== Bacillus subtilis speE (Polyamine aminopropyltransferase) ==

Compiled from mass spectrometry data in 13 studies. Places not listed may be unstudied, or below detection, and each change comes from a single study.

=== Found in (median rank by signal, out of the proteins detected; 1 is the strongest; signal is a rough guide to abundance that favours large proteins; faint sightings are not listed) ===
- spores and germinating cells	#200 of 1500 (1 study)
- pellicle biofilm	#270 of 2500 (1 study)
- cultured cells	#230 of 1700 (8 studies, middle half 180 to 310)
- spores	#260 of 1500 (2 studies, 190 to 330)

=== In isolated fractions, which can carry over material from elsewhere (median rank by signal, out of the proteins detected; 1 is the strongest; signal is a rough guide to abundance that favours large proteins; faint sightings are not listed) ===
- cultured cells, soluble fraction	#100 of 1700 (1 study)
- cultured cells, cytosol	#260 of 1100 (1 study)

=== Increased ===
- ymcA deletion vs wild type, before heat shock, in Bacillus subtilis cultures grown in LB medium at 37 °C: 1.8-fold (n=3)
- ymcA deletion vs wild type, 60 min after shift to 54 °C, in Bacillus subtilis cultures grown in LB medium at 37 °C: 2-fold (n=3)
- ymcA deletion vs wild type, late exponential phase, in Bacillus subtilis 168 cells grown in LB: 2.4-fold (n=4)
- ymcA deletion vs (p)ppGpp0 parent, late exponential phase, in Bacillus subtilis 168 cells grown in LB: 2.4-fold (n=4)

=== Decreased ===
- 3% ethanol (60 min) vs untreated, in Bacillus subtilis PY79 wild-type cells: 1.9-fold (n=3)
- 3% ethanol (60 min) vs untreated, in stressosome deletion strain, in Bacillus subtilis PY79 cells with clean deletion of rsbRA-rsbS and all other stressosome components: 2-fold (n=3)
- 3% ethanol (60 min) vs untreated, in rsbRA/rsbS stop-codon strain, in Bacillus subtilis PY79 cells with stop codons in rsbRA and rsbS and deletion of other stressosome components: 1.9-fold (n=3)
- 30 min at 54 °C vs before heat shock, wild type, in Bacillus subtilis cultures grown in LB medium at 37 °C: 1.8-fold (n=3)
- 60 min at 54 °C vs before heat shock, wild type, in Bacillus subtilis cultures grown in LB medium at 37 °C: 2-fold (n=3)
- 30 min at 54 °C vs before heat shock, ymcA deletion, in Bacillus subtilis cultures grown in LB medium at 37 °C: 1.6-fold (n=3)
- 60 min at 54 °C vs before heat shock, ymcA deletion, in Bacillus subtilis cultures grown in LB medium at 37 °C: 1.8-fold (n=3)
- transition phase vs late exponential phase, wild type, in Bacillus subtilis 168 cells grown in LB: 1.9-fold (n=4)
- 32 h vs 8 h of biofilm growth, in pellicle biofilm of Bacillus subtilis NCIB 3610: 1.5-fold (n=3)